## BT_0792 Xylulose kinase (Xylulokinase) in Bacteroides thetaiotaomicron

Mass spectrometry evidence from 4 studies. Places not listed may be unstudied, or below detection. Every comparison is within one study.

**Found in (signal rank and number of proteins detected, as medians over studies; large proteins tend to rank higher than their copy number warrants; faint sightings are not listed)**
cultured cells | no. 770 of 2000 (3 studies, 700 to 1200)
cultured cells (Bacteroides thetaiotaomicron with Agathobacter rectalis) | no. 1200 of 2000 (1 study)

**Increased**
egg-white protein vs glucose as sole carbon source — Bacteroides thetaiotaomicron VPI-5482 cultures in minimal medium — 2.8-fold (n=3)
mucin vs glucose as sole carbon source — Bacteroides thetaiotaomicron VPI-5482 cultures in minimal medium — 3-fold (n=3)
soy protein vs glucose as sole carbon source — Bacteroides thetaiotaomicron VPI-5482 cultures in minimal medium — 3.7-fold (n=3)